# Equus caballus MRC2 – Mannose receptor C type 2

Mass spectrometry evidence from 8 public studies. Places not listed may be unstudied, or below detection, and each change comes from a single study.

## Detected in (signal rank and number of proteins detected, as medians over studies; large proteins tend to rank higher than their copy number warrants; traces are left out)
myofibroblasts; no. 210 of 3200 (1 study)
synovial fluid; no. 380 of 670 (1 study)
articular cartilage; no. 820 of 3000 (1 study)
dental pulp; no. 560 of 880 (1 study)
common digital extensor tendon; no. 1200 of 3800 (1 study)
superficial digital flexor tendon; no. 1500 of 4600 (1 study)
endometrium; no. 1200 of 2000 (1 study)
deep digital flexor tendon; no. 1700 of 3900 (1 study)
right atrium; no. 2300 of 3900 (2 studies, 1900 to 2800)
left atrium; no. 2400 of 3800 (2 studies, 2000 to 2900)
right ventricle; no. 2900 of 4600 (1 study)

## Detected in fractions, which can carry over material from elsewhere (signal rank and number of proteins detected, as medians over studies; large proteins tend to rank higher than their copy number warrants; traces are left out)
myofibroblasts, culture medium; no. 110 of 610 (1 study)
co-culture, culture medium; no. 160 of 600 (1 study)

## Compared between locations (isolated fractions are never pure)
Equus caballus; deep digital flexor tendon vs common digital extensor tendon: 1.6-fold lower (n=19)